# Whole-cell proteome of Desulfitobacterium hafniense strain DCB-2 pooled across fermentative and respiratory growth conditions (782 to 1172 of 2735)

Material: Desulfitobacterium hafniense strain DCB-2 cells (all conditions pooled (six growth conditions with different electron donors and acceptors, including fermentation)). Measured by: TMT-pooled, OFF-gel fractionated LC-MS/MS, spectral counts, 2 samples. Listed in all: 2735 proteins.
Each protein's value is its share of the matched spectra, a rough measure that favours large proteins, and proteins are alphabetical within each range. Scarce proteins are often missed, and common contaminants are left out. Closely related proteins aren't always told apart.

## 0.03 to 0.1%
symbol,protein name
acpP,Acyl carrier protein
apt,Adenine phosphoribosyltransferase
aroA,3-phosphoshikimate 1-carboxyvinyltransferase
aroE,Shikimate dehydrogenase (NADP(+))
atpC,ATP synthase epsilon chain
atpH,ATP synthase subunit delta
cinA,Putative competence-damage inducible protein
cmk,Cytidylate kinase
dapF,Diaminopimelate epimerase
Dhaf_0051,Nucleoid-associated protein Dhaf_0051
Dhaf_0055,ATPase
Dhaf_0061,DNA-directed DNA polymerase
Dhaf_0068,"Hydrolase, TatD family"
Dhaf_0076,Uncharacterized protein
Dhaf_0098,Geranylgeranyl pyrophosphate synthase-like protein
Dhaf_0148,DUF881 domain-containing protein
Dhaf_0158,Probable nicotinate-nucleotide pyrophosphorylase [carboxylating]
Dhaf_0178,Agmatinase
Dhaf_0181,Orn/Lys/Arg decarboxylase major region
Dhaf_0198,Stage 0 sporulation protein A homolog
Dhaf_0248,Nitrate reductase gamma subunit
Dhaf_0263,"Transcriptional regulator, LysR family"
Dhaf_0271,Beta-lactamase domain protein
Dhaf_0293,Prokaryotic membrane lipoprotein lipid attachment site profile
Dhaf_0306,"Sigma54 specific transcriptional regulator, Fis family"
Dhaf_0341,ABC transporter related
Dhaf_0346,Formylmethanofuran dehydrogenase subunit E region
Dhaf_0387,UvrB/UvrC protein
Dhaf_0391,DUF1573 domain-containing protein
Dhaf_0641,DNA 3'-5' helicase
Dhaf_0674,Smf/DprA SLOG domain-containing protein
Dhaf_0714,"Transcriptional regulator, Crp/Fnr family"
Dhaf_0715,YlqD protein
Dhaf_0722,Dihydropteroate synthase DHPS
Dhaf_0734,YlqD protein
Dhaf_0788,Cupin 2 conserved barrel domain protein
Dhaf_0820,Capsule synthesis protein CapA domain-containing protein
Dhaf_0838,"Transcriptional regulator, PadR-like family"
Dhaf_0908,Sporulation protein YtfJ
Dhaf_0916,histidine kinase
Dhaf_0984,"Molybdopterin converting factor, subunit 2"
Dhaf_0996,Hydrogenase large subunit domain protein
Dhaf_1032,Putative signal transduction protein with CBS domains
Dhaf_1131,S-adenosyl-L-methionine-dependent methyltransferase
Dhaf_1148,"Transcriptional regulator, LysR family"
Dhaf_1189,Arsenite-activated ATPase ArsA
Dhaf_1225,Rhodanese domain protein
Dhaf_1231,histidine kinase
Dhaf_1234,LiaI-LiaF-like transmembrane region domain-containing protein
Dhaf_1239,Transcriptional regulatory protein
Dhaf_1240,histidine kinase
Dhaf_1296,"Precorrin-6y C5,15-methyltransferase (Decarboxylating), CbiE subunit"
Dhaf_1298,Precorrin-4 C11-methyltransferase
Dhaf_1299,Cobalamin (Vitamin B12) biosynthesis CbiG protein
Dhaf_1302,Cobalamin (Vitamin B12) biosynthesis CbiX protein
Dhaf_1303,Precorrin-8X methylmutase CbiC/CobH
Dhaf_1309,Aminotransferase
Dhaf_1310,Cytochrome bd ubiquinol oxidase subunit I
Dhaf_1314,Citrate transporter
Dhaf_1333,Methylated-DNA--protein-cysteine methyltransferase
Dhaf_1339,histidine kinase
Dhaf_1377,GCN5-related N-acetyltransferase
Dhaf_1391,Peptidase M22 glycoprotease
Dhaf_1402,MOSC domain containing protein
Dhaf_1510,4Fe-4S ferredoxin iron-sulfur binding domain protein
Dhaf_1521,Methyl-accepting chemotaxis sensory transducer
Dhaf_1557,Uncharacterized protein
Dhaf_1659,NADH:flavin oxidoreductase/NADH oxidase
Dhaf_1897,Uroporphyrinogen decarboxylase (URO-D) domain-containing protein
Dhaf_2016,Secretion protein HlyD family protein
Dhaf_2123,GCN5-related N-acetyltransferase
Dhaf_2311,Aminotransferase
Dhaf_2479,Homoserine dehydrogenase
Dhaf_2499,Non-specific serine/threonine protein kinase
Dhaf_2543,Prokaryotic membrane lipoprotein lipid attachment site profile
Dhaf_2722,Signal peptidase I
Dhaf_2733,Histone deacetylase superfamily
Dhaf_2746,DegV family protein
Dhaf_2768,Peptidase M42 family protein
Dhaf_2778,Uncharacterized protein
Dhaf_2799,Cobyrinic acid ac-diamide synthase
Dhaf_2809,Riboflavin synthase
Dhaf_2830,ABC transporter related
Dhaf_2857,Acetyl-CoA acetyltransferase
Dhaf_2860,4Fe-4S ferredoxin-type domain-containing protein
Dhaf_2925,Radical SAM domain protein
Dhaf_2964,"Sigma54 specific transcriptional regulator, Fis family"
Dhaf_2990,Uncharacterized protein
Dhaf_2993,Uncharacterized protein
Dhaf_3006,"Putative serine protein kinase, PrkA"
Dhaf_3013,Tetratricopeptide repeat protein
Dhaf_3021,Stage 0 sporulation protein A homolog
Dhaf_3049,Iron-sulfur cluster carrier protein
Dhaf_3066,Thioesterase superfamily protein
Dhaf_3076,YdjG
Dhaf_3078,YdjI
Dhaf_3082,Haloacid dehalogenase domain protein hydrolase
Dhaf_3098,Aminotransferase class I and II
Dhaf_3126,Radical SAM domain protein
Dhaf_3168,Acyl-ACP thioesterase
Dhaf_3199,"Alpha-1,4 glucan phosphorylase"
Dhaf_3231,Recombinase RmuC
Dhaf_3232,Acriflavin resistance protein
Dhaf_3275,Altronate dehydratase
Dhaf_3294,Pyruvate phosphate dikinase PEP/pyruvate-binding
Dhaf_3336,Metal dependent phosphohydrolase
Dhaf_3349,siroheme decarboxylase
Dhaf_3386,1-acyl-sn-glycerol-3-phosphate acyltransferase
Dhaf_3390,L-lactate permease
Dhaf_3464,NUDIX hydrolase
Dhaf_3583,Replication-associated recombination protein A
Dhaf_3607,Beta-lactamase domain protein
Dhaf_3633,Hydrogenase expression/formation protein HypE
Dhaf_3634,Hydrogenase expression/formation protein HypD
Dhaf_3636,Carbamoyltransferase
Dhaf_3638,AMP-dependent synthetase and ligase
Dhaf_3734,Arylsulfotransferase
Dhaf_3742,"Proton-translocating NADH-quinone oxidoreductase, chain M"
Dhaf_3845,Peptidoglycan glycosyltransferase
Dhaf_3851,16S rRNA (cytosine(967)-C(5))-methyltransferase
Dhaf_3866,Rhodanese domain protein
Dhaf_3887,Cobalt transport protein
Dhaf_3895,Putative regulatory protein Dhaf_3895
Dhaf_3911,CoA-substrate-specific enzyme activase
Dhaf_4015,Oxidoreductase FAD/NAD(P)-binding domain protein
Dhaf_4029,Peptidase C39-like domain-containing protein
Dhaf_4078,"Ferric uptake regulator, Fur family"
Dhaf_4086,Histidinol-phosphatase
Dhaf_4120,CheW protein
Dhaf_4130,"CheC, inhibitor of MCP methylation"
Dhaf_4157,Uncharacterized protein
Dhaf_4161,Flagellar protein FlaG protein
Dhaf_4175,Radical SAM domain protein
Dhaf_4179,Methyltransferase FkbM family
Dhaf_4182,Radical SAM domain protein
Dhaf_4183,NAD-dependent epimerase/dehydratase
Dhaf_4194,Flagellar hook-associated protein 3
Dhaf_4200,OmpA/MotB domain protein
Dhaf_4219,Deoxyguanosinetriphosphate triphosphohydrolase
Dhaf_4223,cysteine-S-conjugate beta-lyase
Dhaf_4224,Amidohydrolase
Dhaf_4295,Threonylcarbamoyladenosine tRNA methylthiotransferase MtaB
Dhaf_4333,CRM domain-containing protein
Dhaf_4339,"Ribonuclease, Rne/Rng family"
Dhaf_4340,"Radical sam protein, putative"
Dhaf_4350,Cell shape-determining protein MreC
Dhaf_4411,Lipolytic protein G-D-S-L family
Dhaf_4468,"dTDP-glucose 4,6-dehydratase"
Dhaf_4484,N-acetylmuramoyl-L-alanine amidase
Dhaf_4531,Acetyl-CoA acetyltransferase
Dhaf_4541,Circadian input-output histidine kinase CikA
Dhaf_4578,D-3-phosphoglycerate dehydrogenase
Dhaf_4580,Metal dependent phosphohydrolase
Dhaf_4654,Nucleotidyl transferase AbiEii/AbiGii toxin family protein
Dhaf_4703,Putative transcriptional regulator
Dhaf_4723,Extracellular solute-binding protein family 1
Dhaf_4843,Methicillin resistance protein
Dhaf_4935,Single-stranded DNA-binding protein
Dhaf_4941,CBS domain containing protein
dinG,3'-5' exonuclease DinG
dltA,D-alanine--D-alanyl carrier protein ligase
dxr,1-deoxy-D-xylulose 5-phosphate reductoisomerase
fmt,Methionyl-tRNA formyltransferase
gcvPA,Probable glycine dehydrogenase (decarboxylating) subunit 1
glgA,Glycogen synthase
greA,Transcription elongation factor GreA
hcp,Hydroxylamine reductase
hrcA,Heat-inducible transcription repressor HrcA
lexA,LexA repressor
lysA,Diaminopimelate decarboxylase
map,Methionine aminopeptidase
menE,2-succinylbenzoate--CoA ligase
minC,Probable septum site-determining protein MinC
murA,UDP-N-acetylglucosamine 1-carboxyvinyltransferase
murD,UDP-N-acetylmuramoylalanine--D-glutamate ligase
murT,Lipid II isoglutaminyl synthase (glutamine-hydrolyzing) subunit MurT
nuoH,NADH-quinone oxidoreductase subunit H
panB,3-methyl-2-oxobutanoate hydroxymethyltransferase
panC,Pantothenate synthetase
priA,Replication restart protein PriA
pyrD,Dihydroorotate dehydrogenase
pyrH,Uridylate kinase
rplD,Large ribosomal subunit protein uL4
rplY,Large ribosomal subunit protein bL25
rpmG,Large ribosomal subunit protein bL33
rpoZ,DNA-directed RNA polymerase subunit omega
rpsF,Small ribosomal subunit protein bS6
rpsL,Small ribosomal subunit protein uS12
rpsR,Small ribosomal subunit protein bS18
rpsU,Small ribosomal subunit protein bS21
rsfS,Ribosomal silencing factor RsfS
tgt,Queuine tRNA-ribosyltransferase

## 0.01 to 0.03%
gene,protein name
accD,Acetyl-coenzyme A carboxylase carboxyl transferase subunit beta
ade,Adenine deaminase
cbiD,Cobalt-precorrin-5B C(1)-methyltransferase
dapB,4-hydroxy-tetrahydrodipicolinate reductase
Dhaf_0046,Cobalamin synthesis protein P47K
Dhaf_0089,"Purine operon repressor, PurR"
Dhaf_0099,Histidine kinase
Dhaf_0103,SMC domain protein
Dhaf_0142,RNA binding S1 domain protein
Dhaf_0147,DUF881 domain-containing protein
Dhaf_0179,Site-specific DNA-methyltransferase (adenine-specific)
Dhaf_0246,Uncharacterized protein
Dhaf_0256,Nitrate reductase gamma subunit
Dhaf_0352,"Carbamoyl-phosphate synthase, large subunit"
Dhaf_0384,UspA domain protein
Dhaf_0402,"RNA polymerase, sigma-24 subunit, ECF subfamily"
Dhaf_0460,Uncharacterized protein
Dhaf_0589,Uncharacterized protein
Dhaf_0604,"PAS modulated sigma54 specific transcriptional regulator, Fis family"
Dhaf_0629,Uncharacterized protein
Dhaf_0640,ATP-dependent endonuclease of the OLD family-like protein
Dhaf_0643,GmrSD restriction endonucleases N-terminal domain-containing protein
Dhaf_0645,REase associating with pPIWI RE domain-containing protein
Dhaf_0673,DNA 3'-5' helicase
Dhaf_0687,"Transcriptional regulator, Crp/Fnr family"
Dhaf_0717,FMN-binding domain protein
Dhaf_0738,FMN-binding domain protein
Dhaf_0744,succinate dehydrogenase
Dhaf_0777,Fumarate reductase/succinate dehydrogenase flavoprotein domain protein
Dhaf_0807,Thioredoxin
Dhaf_0850,Thioredoxin domain protein
Dhaf_0878,NMT1/THI5 like domain protein
Dhaf_0994,Glutamine synthetase
Dhaf_1014,"Sigma54 specific transcriptional regulator, Fis family"
Dhaf_1031,Beta-lactamase domain protein
Dhaf_1035,"Transcriptional regulator, XRE family"
Dhaf_1039,Uncharacterized protein
Dhaf_1081,Threonine aldolase
Dhaf_1083,"Transcriptional regulator, MerR family"
Dhaf_1117,Pyruvate phosphate dikinase PEP/pyruvate-binding
Dhaf_1138,Uroporphyrinogen-III decarboxylase-like protein
Dhaf_1144,Nitrogen regulatory protein P-II
Dhaf_1183,Nitroreductase
Dhaf_1236,Superoxide dismutase
Dhaf_1265,Ferredoxin
Dhaf_1334,Glyoxalase/bleomycin resistance protein/dioxygenase
Dhaf_1361,"Sigma54 specific transcriptional regulator, Fis family"
Dhaf_1385,ExsB family protein
Dhaf_1396,NADH dehydrogenase (Ubiquinone) 24 kDa subunit
Dhaf_1403,Molybdenum cofactor synthesis domain protein
Dhaf_1484,Uncharacterized protein
Dhaf_1507,"Transcriptional regulator, Crp/Fnr family"
Dhaf_1595,DEAD/DEAH box helicase domain protein
Dhaf_1611,CheW protein
Dhaf_1643,Prokaryotic membrane lipoprotein lipid attachment site profile
Dhaf_1696,"Transcriptional regulator, XRE family"
Dhaf_1900,"Sigma54 specific transcriptional regulator, Fis family"
Dhaf_1926,Radical SAM domain protein
Dhaf_1986,Dinitrogenase iron-molybdenum cofactor biosynthesis protein
Dhaf_2004,DUF3800 domain-containing protein
Dhaf_2006,MarR family transcriptional regulator
Dhaf_2019,t-SNARE coiled-coil homology domain-containing protein
Dhaf_2043,DUF4116 domain-containing protein
Dhaf_2119,Pyridoxamine 5'-phosphate oxidase-related FMN-binding
Dhaf_2152,Peptidoglycan-binding LysM
Dhaf_2155,Putative cell wall binding repeat 2-containing protein
Dhaf_2196,UPF0597 protein Dhaf_2196
Dhaf_2232,Ubiquitin-associated-domain-containing protein
Dhaf_2234,Rubredoxin-type Fe(Cys)4 protein
Dhaf_2264,Diguanylate cyclase and metal dependent phosphohydrolase
Dhaf_2269,Arsenate reductase and related
Dhaf_2312,Putative cell wall binding repeat 2-containing protein
Dhaf_2339,"Transcriptional regulator, CdaR"
Dhaf_2394,Flavin reductase domain protein FMN-binding
Dhaf_2404,"Transcriptional regulator, AsnC family"
Dhaf_2507,Fumarate reductase/succinate dehydrogenase flavoprotein domain protein
Dhaf_2548,ABC transporter related
Dhaf_2557,ABC transporter related
Dhaf_2578,Putative signal transduction protein with CBS domains
Dhaf_2587,Aldo/keto reductase
Dhaf_2618,"Transcriptional regulator, Crp/Fnr family"
Dhaf_2679,Uncharacterized protein
Dhaf_2680,AMMECR1 domain protein
Dhaf_2723,Aluminium resistance family protein
Dhaf_2745,Serine-type D-Ala-D-Ala carboxypeptidase
Dhaf_2773,Ferredoxin-like protein
Dhaf_2786,"Primosome, DnaD subunit"
Dhaf_2789,Stage 0 sporulation protein A homolog
Dhaf_2790,histidine kinase
Dhaf_2794,Cobyrinic acid ac-diamide synthase
Dhaf_2801,DegV family protein
Dhaf_2807,GCN5-related N-acetyltransferase
Dhaf_2817,NADPH-dependent FMN reductase
Dhaf_2823,Uncharacterized protein
Dhaf_2848,ABC transporter related
Dhaf_2855,Peptidase M24
Dhaf_2856,short-chain-enoyl-CoA hydratase
Dhaf_2894,lipoate--protein ligase
Dhaf_2918,Stage 0 sporulation protein A homolog
Dhaf_2950,Exonuclease RNase T and DNA polymerase III
Dhaf_2968,Bacterial Pleckstrin homology domain-containing protein
Dhaf_2971,"PAS modulated sigma54 specific transcriptional regulator, Fis family"
Dhaf_3019,Binding-protein-dependent transport systems inner membrane component
Dhaf_3088,4Fe-4S ferredoxin-type domain-containing protein
Dhaf_3099,PHP domain protein
Dhaf_3210,GCN5-related N-acetyltransferase
Dhaf_3236,DNA topoisomerase
Dhaf_3238,ABC transporter related
Dhaf_3252,ABC transporter related
Dhaf_3269,"Chain A, iron Centre cytochrome c protein"
Dhaf_3277,Uncharacterized protein
Dhaf_3335,Spermatogenesis-associated protein 20-like TRX domain-containing protein
Dhaf_3396,Hut operon positive regulatory protein
Dhaf_3403,Ferredoxin
Dhaf_3459,Ferrous iron transport protein B
Dhaf_3503,N(6)-L-threonylcarbamoyladenine synthase
Dhaf_3538,"HAD superfamily (Subfamily IIIA) phosphatase, TIGR01668"
Dhaf_3556,Prepilin-type N-terminal cleavage/methylation domain-containing protein
Dhaf_3591,Septicolysin
Dhaf_3692,ATPase
Dhaf_3701,Zinc metalloprotease
Dhaf_3733,"Mg chelatase, subunit ChlI"
Dhaf_3753,Ribosome biogenesis GTPase A
Dhaf_3807,Uncharacterized protein
Dhaf_3822,Fatty acid biosynthesis transcriptional regulator
Dhaf_3825,DUF177 domain-containing protein
Dhaf_3855,UPF0145 protein Dhaf_3855
Dhaf_3861,Radical SAM domain protein
Dhaf_3933,CRISPR-associated helicase Cas3
Dhaf_4026,Pirin domain protein
Dhaf_4047,Pyridoxal phosphate homeostasis protein
Dhaf_4082,ATPase associated with various cellular activities AAA_5
Dhaf_4087,Peptidase U62 modulator of DNA gyrase
Dhaf_4102,Negative regulator of genetic competence
Dhaf_4154,Chemotaxis protein CheW
Dhaf_4177,HAD superfamily hydrolase-like protein
Dhaf_4196,FlgN family protein
Dhaf_4214,GTP cyclohydrolase 1 type 2 homolog
Dhaf_4215,SAM-dependent methyltransferase
Dhaf_4233,"Transcriptional regulator, MerR family"
Dhaf_4241,PEP-utilising protein mobile region
Dhaf_4253,Helix-turn-helix type 11 domain protein
Dhaf_4259,Methyltransferase domain-containing protein
Dhaf_4280,PhoH-like protein
Dhaf_4293,Histidine triad (HIT) protein
Dhaf_4294,PEGA domain-containing protein
Dhaf_4379,Monogalactosyldiacylglycerol synthase
Dhaf_4396,"Hydro-lyase, Fe-S type, tartrate/fumarate subfamily, beta subunit"
Dhaf_4432,"Putative anti-sigma regulatory factor, serine/threonine protein kinase"
Dhaf_4436,Polymer-forming cytoskeletal protein
Dhaf_4456,Prokaryotic membrane lipoprotein lipid attachment site profile
Dhaf_4466,Transport permease protein
Dhaf_4471,"dTDP-4-dehydrorhamnose 3,5-epimerase"
Dhaf_4491,Prevent-host-death family protein
Dhaf_4532,3-hydroxyacyl-CoA dehydrogenase NAD-binding
Dhaf_4535,Electron transfer flavoprotein subunit beta
Dhaf_4562,"Transcriptional regulator, XRE family"
Dhaf_4586,Exodeoxyribonuclease III Xth
Dhaf_4588,SirA family protein
Dhaf_4611,Cobalamin B12-binding domain protein
Dhaf_4620,4Fe-4S ferredoxin iron-sulfur binding domain protein
Dhaf_4667,Protein O-D-mannosyltransferase
Dhaf_4704,Beta-lactamase domain protein
Dhaf_4721,Putative gluconeogenesis factor
Dhaf_4741,Cell division protein FtsX
Dhaf_4753,Uncharacterized protein
Dhaf_4801,Helix-turn-helix domain protein
Dhaf_4831,Threonylcarbamoyl-AMP synthase
Dhaf_4879,Cys-tRNA(Pro)/Cys-tRNA(Cys) deacylase
Dhaf_4883,GreA/GreB family elongation factor
Dhaf_4922,ABC transporter related
Dhaf_4943,Hydrogenase accessory protein HypB
Dhaf_4948,HipA-like C-terminal domain-containing protein
engB,Probable GTP-binding protein EngB
gcvT,Aminomethyltransferase
hisG,ATP phosphoribosyltransferase
hisI,Histidine biosynthesis bifunctional protein HisIE
hisZ,ATP phosphoribosyltransferase regulatory subunit
htpX,Protease HtpX homolog
menG,Demethylmenaquinone methyltransferase
miaB,tRNA-2-methylthio-N(6)-dimethylallyladenosine synthase
minE,Cell division topological specificity factor
mltG,Endolytic murein transglycosylase
mnmA,tRNA-specific 2-thiouridylase MnmA
moaA,"GTP 3',8-cyclase"
murB,UDP-N-acetylenolpyruvoylglucosamine reductase
murG,UDP-N-acetylglucosamine--N-acetylmuramyl-(pentapeptide) pyrophosphoryl-undecaprenol N-acetylglucosamine transferase
prmA,Ribosomal protein L11 methyltransferase
queA,S-adenosylmethionine:tRNA ribosyltransferase-isomerase
rimP,Ribosome maturation factor RimP
rplP,Large ribosomal subunit protein uL16
rpmE,Large ribosomal subunit protein bL31
selD,"Selenide, water dikinase"
speD,S-adenosylmethionine decarboxylase proenzyme
speE,Polyamine aminopropyltransferase
tatA,Sec-independent protein translocase protein TatA
trmFO,Methylenetetrahydrofolate--tRNA-(uracil-5-)-methyltransferase TrmFO
uvrC,UvrABC system protein C
ybeY,Endoribonuclease YbeY